## Glycine max LOC100527288 (Uncharacterized protein)

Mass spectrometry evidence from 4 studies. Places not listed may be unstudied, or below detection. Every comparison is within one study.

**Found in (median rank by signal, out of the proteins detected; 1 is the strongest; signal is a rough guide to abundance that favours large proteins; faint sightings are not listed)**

- seed | no. 520 of 3500 (1 study)
- leaf | no. 1300 of 7200 (1 study)
- radicle | no. 900 of 3100 (1 study)
- root | no. 1400 of 5500 (1 study)